## Os05g0494000 (Os05g0494000 protein) in Oryza sativa

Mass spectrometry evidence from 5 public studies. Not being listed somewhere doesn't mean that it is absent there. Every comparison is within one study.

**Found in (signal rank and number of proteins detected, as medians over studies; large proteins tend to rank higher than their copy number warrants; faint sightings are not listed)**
- shoot; #1000 of 4300 (1 study)
- shoot (Oryza sativa with Rhizoctonia solani); #1100 of 4300 (1 study)
- leaf; #1500 of 7500 (3 studies, 860 to 2400)
- seed; #1600 of 6000 (1 study)
- seedling; #1600 of 4200 (1 study)

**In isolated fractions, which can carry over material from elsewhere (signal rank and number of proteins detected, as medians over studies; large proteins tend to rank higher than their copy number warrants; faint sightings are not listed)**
- shoot, extracellular vesicles; #1100 of 3900 (1 study)

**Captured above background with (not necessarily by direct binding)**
- pull-downs from native extracts of 2-week-old rice seedlings; pull-down from GPX1-overexpressing line vs wild type: 2.9x (n=3)

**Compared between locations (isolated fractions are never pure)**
- Oryza sativa; seed vs leaf: 1.9x lower (n=3)